# Human plasma lipids 2 hours after a borage oil meal compared with fasting

Healthy adults ate a test meal made with borage oil, which is rich in gamma-linolenic acid (GLA, 18:3n-6). Plasma at 2 h was compared with the fasting sample from the same day by reversed-phase LC-MS in positive ion mode. Triacylglycerols are named by total carbons and double bonds over their three fatty chains.

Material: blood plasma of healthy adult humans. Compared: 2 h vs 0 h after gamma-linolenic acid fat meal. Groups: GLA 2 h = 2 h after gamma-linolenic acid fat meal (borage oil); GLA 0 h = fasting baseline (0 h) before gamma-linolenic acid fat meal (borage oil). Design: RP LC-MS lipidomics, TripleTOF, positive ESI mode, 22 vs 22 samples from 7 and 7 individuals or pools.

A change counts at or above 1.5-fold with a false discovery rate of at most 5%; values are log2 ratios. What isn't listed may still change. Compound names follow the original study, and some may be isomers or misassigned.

Of 257 compounds tested, 61 were higher and none lower in “GLA 2 h” than in “GLA 0 h”.

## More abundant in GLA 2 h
Compound	Log2 fold change	Consistent replicates
TG 54:8	+7.1	22/22
TG 48:5	+7.1	22/22
TG 54:9	+7.1	22/22
TG 42:2	+7.0	22/22
TG 48:6	+6.8	22/22
TG 42:3	+6.1	22/22
TG 58:4	+5.3	22/22
TG 60:4	+5.3	22/22
TG 42:1	+5.3	22/22
TG 44:2	+5.2	22/22
TG 48:4	+5.1	22/22
TG 46:5	+4.8	22/22
TG 46:3	+4.8	22/22
TG 58:3	+4.5	22/22
TG 60:3	+4.4	22/22
TG 62:4	+4.4	22/22
TG 60:5	+4.3	22/22
TG 40:1	+4.2	22/22
TG 50:6	+4.2	22/22
TG 60:6	+4.2	22/22
TG 46:4	+4.2	22/22
TG 40:0	+4.2	22/22
TG 62:3	+4.1	22/22
TG 54:7	+3.8	22/22
TG 46:2	+3.8	22/22
TG 42:0	+3.7	22/22
TG 58:2	+3.7	22/22
TG 64:4	+3.5	21/22
TG 64:3	+3.5	22/22
TG 44:1	+3.5	22/22
TG 44:0	+3.5	22/22
TG 52:6	+3.2	22/22
TG 58:5	+3.2	22/22
TG 60:2	+3.2	22/22
TG 50:5	+3.0	22/22
TG 48:3	+2.9	22/22
TG 56:2	+2.9	22/22
TG 56:10	+2.8	22/22
TG 46:1	+2.7	22/22
TG 62:2	+2.6	21/22
TG 56:1	+2.6	22/22
TG 59:3	+2.6	22/22
TG 56:3	+2.6	22/22
TG 52:5	+2.5	22/22
TG 58:1	+2.5	22/22
TG 54:6	+2.3	22/22
DG 36:6	+2.3	22/22
TG 56:4	+2.1	22/22
TG 59:2	+2.1	22/22
TG 56:9	+2.0	22/22
TG 57:1	+1.9	22/22
DG 36:5	+1.8	22/22
TG 57:2	+1.8	22/22
TG 60:1	+1.7	22/22
TG 54:1	+1.5	21/22
TG 58:6	+1.5	22/22
DG 36:4	+1.3	22/22
LPC 18:3	+1.3	21/22
TG 54:5	+1.3	22/22
TG 56:5	+0.8	22/22
LPE 18:2	+0.8	22/22

TG 54:8 and TG 54:9 rise more than a hundredfold. These compositions correspond to triacylglycerols built from 18:3 chains, with one 18:2 in TG 54:8, typical of borage oil. Short total-chain species such as TG 42:2 and TG 48:5 also climb steeply, and DG 36:4 rises modestly. The 22 samples per group come from 7 people tested on repeated days.